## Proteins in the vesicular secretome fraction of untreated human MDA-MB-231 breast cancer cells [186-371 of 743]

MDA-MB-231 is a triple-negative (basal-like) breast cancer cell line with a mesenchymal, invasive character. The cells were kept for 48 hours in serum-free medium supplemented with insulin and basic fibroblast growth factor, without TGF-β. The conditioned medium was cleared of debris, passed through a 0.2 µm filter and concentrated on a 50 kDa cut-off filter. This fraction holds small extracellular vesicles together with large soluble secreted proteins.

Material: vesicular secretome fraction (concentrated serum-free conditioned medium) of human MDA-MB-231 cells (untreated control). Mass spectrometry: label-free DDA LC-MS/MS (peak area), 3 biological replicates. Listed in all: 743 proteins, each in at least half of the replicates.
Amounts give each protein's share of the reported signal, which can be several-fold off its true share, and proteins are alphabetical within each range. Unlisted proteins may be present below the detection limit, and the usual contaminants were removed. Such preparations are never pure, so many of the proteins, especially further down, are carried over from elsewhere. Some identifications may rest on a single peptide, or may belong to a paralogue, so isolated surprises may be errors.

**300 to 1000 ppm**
gene,name,annotated in
ACAT1,"Acetyl-CoA acetyltransferase, mitochondrial",mitochondrion
ACAT2,"Acetyl-CoA acetyltransferase, cytosolic",cytoplasm and cytosol
ACOT7,Cytosolic acyl coenzyme A thioester hydrolase,cytoplasm and cytosol
ACTN4,Alpha-actinin-4,nucleus and cytoplasm
ACTR2,Actin-related protein 2,cytoplasm and cytoskeleton
ADH5,Alcohol dehydrogenase class-3,cytoplasm
AGRN,Agrin,secreted and extracellular space
AHCY,Adenosylhomocysteinase,cytoplasm and melanosome
ANXA2,Annexin A2,secreted and extracellular space
ARF1,ADP-ribosylation factor 1,Golgi and synapse
ARF4,ADP-ribosylation factor 4,Golgi and membrane
ARF5,ADP-ribosylation factor 5,Golgi and cytoplasm
ARL3,ADP-ribosylation factor-like protein 3,Golgi and cytoplasm
ARPC3,Actin-related protein 2/3 complex subunit 3,cytoplasm and cytoskeleton
ATP5F1B,"ATP synthase F(1) complex subunit beta, mitochondrial",mitochondrion
ATP6AP1,V-type proton ATPase subunit S1,endoplasmic reticulum and cytoplasmic vesicle
ATP6AP2,Renin receptor,endoplasmic reticulum and lysosome
BASP1,Brain acid soluble protein 1,cell membrane and cell projection
C1QBP,"Complement component 1 Q subcomponent-binding protein, mitochondrial",mitochondrion and nucleus
C3,Complement C3,secreted and cell surface
CAPG,Macrophage-capping protein,nucleus and cytoplasm
CAPNS1,Calpain small subunit 1,cytoplasm and cell membrane
CAVIN1,Caveolae-associated protein 1,membrane and caveola
CBR1,Carbonyl reductase [NADPH] 1,cytoplasm
CCT2,T-complex protein 1 subunit beta,cytoplasm
CCT4,T-complex protein 1 subunit delta,cytoplasm and melanosome
CCT5,T-complex protein 1 subunit epsilon,cytoplasm and cytoskeleton
CCT7,T-complex protein 1 subunit eta,cytoplasm
CCT8,T-complex protein 1 subunit theta,cytoplasm and cytoskeleton
CDV3,Protein CDV3 homolog,cytoplasm
CHORDC1,Cysteine and histidine-rich domain-containing protein 1,
COL18A1,Collagen alpha-1(XVIII) chain,secreted and extracellular space
COL6A1,Collagen alpha-1(VI) chain,secreted and extracellular space
COL6A3,Collagen alpha-3(VI) chain,secreted and extracellular space
COPE,Coatomer subunit epsilon,cytoplasm and Golgi
CORO1C,Coronin-1C,cell membrane and cell projection
CSE1L,Exportin-2,cytoplasm and nucleus
DDX39B,Spliceosome RNA helicase DDX39B,nucleus and cytoplasm
DLD,"Dihydrolipoyl dehydrogenase, mitochondrial",mitochondrion and nucleus
DNAJB1,DnaJ homolog subfamily B member 1,cytoplasm and nucleus
DNAJC8,DnaJ homolog subfamily C member 8,nucleus
EEF1D,Elongation factor 1-delta,nucleus
EEF1G,Elongation factor 1-gamma,
EIF1B,Eukaryotic translation initiation factor 1b,
EIF2A,Eukaryotic translation initiation factor 2A,
EIF2S1,Eukaryotic translation initiation factor 2 subunit 1,cytoplasm and stress granule
EIF4A1,Eukaryotic initiation factor 4A-I,cytoplasm and perinuclear region
EIF4A2,Eukaryotic initiation factor 4A-II,
EIF6,Eukaryotic translation initiation factor 6,cytoplasm and nucleus
FSTL1,Follistatin-related protein 1,secreted
GANAB,Neutral alpha-glucosidase AB,endoplasmic reticulum and Golgi
GCLM,Glutamate--cysteine ligase regulatory subunit,
GMPS,GMP synthase [glutamine-hydrolyzing],cytoplasm and cytosol
GRHPR,Glyoxylate reductase/hydroxypyruvate reductase,
H1-2,Histone H1.2,nucleus and chromosome
H4C1,Histone H4,nucleus and chromosome
HDGF,Hepatoma-derived growth factor,nucleus and cytoplasm
HLA-A,"HLA class I histocompatibility antigen, A alpha chain",cell membrane and endoplasmic reticulum
HMGB2,High mobility group protein B2,nucleus and chromosome
HNRNPD,Heterogeneous nuclear ribonucleoprotein D0,nucleus and cytoplasm
HNRNPH1,Heterogeneous nuclear ribonucleoprotein H,nucleus and nucleoplasm
HSPG2,Basement membrane-specific heparan sulfate proteoglycan core protein,secreted and extracellular space
HSPH1,Heat shock protein 105 kDa,cytoplasm
HYOU1,Hypoxia up-regulated protein 1,endoplasmic reticulum
IL1RL1,Interleukin-1 receptor-like 1,cell membrane and secreted
IQGAP1,Ras GTPase-activating-like protein IQGAP1,cell membrane and nucleus
ITPA,Inosine triphosphate pyrophosphatase,cytoplasm
KRT7,"Keratin, type II cytoskeletal 7",cytoplasm
LAMB1,Laminin subunit beta-1,secreted and extracellular space
LASP1,LIM and SH3 domain protein 1,cytoplasm and cell cortex
LCN2,Neutrophil gelatinase-associated lipocalin,secreted and cytoplasmic granule lumen
LMAN2,Vesicular integral-membrane protein VIP36,endoplasmic reticulum and Golgi
LMNA,Prelamin-A/C,nucleus and nucleoplasm
LSM4,U6 snRNA-associated Sm-like protein LSm4,nucleus
LTBP1,Latent-transforming growth factor beta-binding protein 1,secreted and extracellular space
LYAR,Cell growth-regulating nucleolar protein,nucleus and nucleolus
MAGOH,Protein mago nashi homolog,nucleus and cytoplasm
MATN2,Matrilin-2,secreted
MDH2,"Malate dehydrogenase, mitochondrial",mitochondrion
MFGE8,Lactadherin,membrane and secreted
MSLN,Mesothelin,cell membrane and Golgi
MYL12A,Myosin regulatory light chain 12A,
MYL9,Myosin regulatory light polypeptide 9,cytoplasm and cytoskeleton
NACA,Nascent polypeptide-associated complex subunit alpha,cytoplasm and nucleus
NARS1,"Asparagine--tRNA ligase, cytoplasmic",cytoplasm
NME1,Nucleoside diphosphate kinase A,cytoplasm and nucleus
NOP56,Nucleolar protein 56,nucleus and nucleolus
NOP58,Nucleolar protein 58,nucleus and nucleolus
PABPC1,Polyadenylate-binding protein 1,cytoplasm and stress granule
PDCD5,Programmed cell death protein 5,
PDIA6,Protein disulfide-isomerase A6,endoplasmic reticulum and cell membrane
PGAM1,Phosphoglycerate mutase 1,
PLIN3,Perilipin-3,lipid droplet and endosome membrane
PLOD1,"Procollagen-lysine,2-oxoglutarate 5-dioxygenase 1",rough endoplasmic reticulum membrane
PLS3,Plastin-3,cytoplasm
PPT1,Palmitoyl-protein thioesterase 1,lysosome and secreted
PRDX5,"Peroxiredoxin-5, mitochondrial",mitochondrion and cytoplasm
PSME3,Proteasome activator complex subunit 3,nucleus and cytoplasm
PTX3,Pentraxin-related protein PTX3,secreted
PYGB,"Glycogen phosphorylase, brain form",
QSOX1,Sulfhydryl oxidase 1,Golgi and secreted
RABL6,Rab-like protein 6,cytoplasm and nucleus
RAN,GTP-binding nuclear protein Ran,nucleus and cytoplasm
RANBP1,Ran-specific GTPase-activating protein,
RBBP4,Histone-binding protein RBBP4,nucleus and chromosome
RBBP7,Histone-binding protein RBBP7,nucleus
RDX,Radixin,cell membrane and cytoplasm
RPA3,Replication protein A 14 kDa subunit,nucleus
RPS19,Small ribosomal subunit protein eS19,cytoplasm and nucleus
RPS25,Small ribosomal subunit protein eS25,cytoplasm
SARS1,"Serine--tRNA ligase, cytoplasmic",cytoplasm and nucleus
SFPQ,"Splicing factor, proline- and glutamine-rich",nucleus and cytoplasm
SIL1,Nucleotide exchange factor SIL1,endoplasmic reticulum
SKP1,S-phase kinase-associated protein 1,
SSB,Lupus La protein,nucleus
SSRP1,FACT complex subunit SSRP1,nucleus and nucleolus
ST13,Hsc70-interacting protein,cytoplasm
TCP1,T-complex protein 1 subunit alpha,cytoplasm and cytosol
TES,Testin,cytoplasm and cell junction
TFRC,Transferrin receptor protein 1,cell membrane and melanosome
TGFB2,Transforming growth factor beta-2 proprotein,secreted and extracellular space
THBS1,Thrombospondin-1,secreted and cell surface
THBS2,Thrombospondin-2,
TNFSF15,Tumor necrosis factor ligand superfamily member 15,membrane and secreted
TOP1,DNA topoisomerase 1,nucleus and nucleolus
TWSG1,Twisted gastrulation protein homolog 1,secreted
U2AF2,Splicing factor U2AF 65 kDa subunit,nucleus
UBA1,Ubiquitin-like modifier-activating enzyme 1,cytoplasm and mitochondrion
UBQLN2,Ubiquilin-2,cytoplasm and nucleus
UFD1,Ubiquitin recognition factor in ER-associated degradation protein 1,nucleus and cytoplasm
UXS1,UDP-glucuronic acid decarboxylase 1,Golgi
WDR1,WD repeat-containing protein 1,cytoplasm and cytoskeleton
XRCC5,X-ray repair cross-complementing protein 5,nucleus and nucleolus
XRCC6,X-ray repair cross-complementing protein 6,nucleus and chromosome
YWHAE,14-3-3 protein epsilon,nucleus and cytoplasm
YWHAQ,14-3-3 protein theta,cytoplasm

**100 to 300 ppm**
gene,name,annotated in
ACLY,ATP-citrate synthase,cytoplasm and cytosol
ADSL,Adenylosuccinate lyase,
AHNAK,Neuroblast differentiation-associated protein AHNAK,nucleus
AKAP8L,A-kinase anchor protein 8-like,nucleus and pml body
ANXA1,Annexin A1,nucleus and cytoplasm
CAND1,Cullin-associated NEDD8-dissociated protein 1,cytoplasm and nucleus
CAPN2,Calpain-2 catalytic subunit,cytoplasm and cell membrane
CAPZA1,F-actin-capping protein subunit alpha-1,cytoplasm and cytoskeleton
CDH13,Cadherin-13,cell membrane and cytoplasm
CHMP4B,Charged multivesicular body protein 4b,cytoplasm and cytosol
CPE,Carboxypeptidase E,cytoplasmic vesicle and secretory vesicle
CTSV,Cathepsin L2,lysosome
CUTA,Protein CutA,
DDX21,Nucleolar RNA helicase 2,nucleus and nucleolus
DDX39A,ATP-dependent RNA helicase DDX39A,nucleus and cytoplasm
EIF2S2,Eukaryotic translation initiation factor 2 subunit 2,cytoplasm and cytosol
EIF4A3,Eukaryotic initiation factor 4A-III,nucleus and cytoplasm
ETFB,Electron transfer flavoprotein subunit beta,mitochondrion
GLRX3,Glutaredoxin-3,cytoplasm and cytosol
HNRNPAB,Heterogeneous nuclear ribonucleoprotein A/B,nucleus and cytoplasm
HNRNPL,Heterogeneous nuclear ribonucleoprotein L,nucleus and nucleoplasm
HNRNPM,Heterogeneous nuclear ribonucleoprotein M,nucleus and nucleolus
IGFBP3,Insulin-like growth factor-binding protein 3,secreted and nucleus
KRT18,"Keratin, type I cytoskeletal 18",nucleus and cytoplasm
KRT19,"Keratin, type I cytoskeletal 19",
LAMC2,Laminin subunit gamma-2,secreted and extracellular space
LCP1,Plastin-2,cytoplasm and cytoskeleton
LIPG,Endothelial lipase,secreted
LMAN1,Protein ERGIC-53,endoplasmic reticulum and Golgi
MCTS1,Malignant T-cell-amplified sequence 1,cytoplasm
MYH9,Myosin-9,cytoplasm and cytoskeleton
MYL6,Myosin light polypeptide 6,
NUCKS1,Nuclear ubiquitous casein and cyclin-dependent kinase substrate 1,nucleus and chromosome
PARP1,Poly [ADP-ribose] polymerase 1,chromosome and nucleus
PIN1,Peptidyl-prolyl cis-trans isomerase NIMA-interacting 1,nucleus and cytoplasm
PLCB3,"1-phosphatidylinositol 4,5-bisphosphate phosphodiesterase beta-3",cytoplasm and membrane
PSME2,Proteasome activator complex subunit 2,
RAB1B,Ras-related protein Rab-1B,cytoplasm and membrane
RPL23A,Large ribosomal subunit protein uL23,cytoplasm and nucleus
RPS14,Small ribosomal subunit protein uS11,cytoplasm and nucleus
SART1,U4/U6.U5 tri-snRNP-associated protein 1,nucleus
SNU13,NHP2-like protein 1,nucleus and nucleolus
TARS1,"Threonine--tRNA ligase 1, cytoplasmic",cytoplasm
TIMP3,Metalloproteinase inhibitor 3,secreted and extracellular space
TOP2A,DNA topoisomerase 2-alpha,cytoplasm and nucleus
TPM3,Tropomyosin alpha-3 chain,cytoplasm and cytoskeleton
TWF2,Twinfilin-2,cytoplasm and cytoskeleton
UBE2K,Ubiquitin-conjugating enzyme E2 K,cytoplasm
VEGFC,Vascular endothelial growth factor C,secreted
YBX1,Y-box-binding protein 1,cytoplasm and nucleus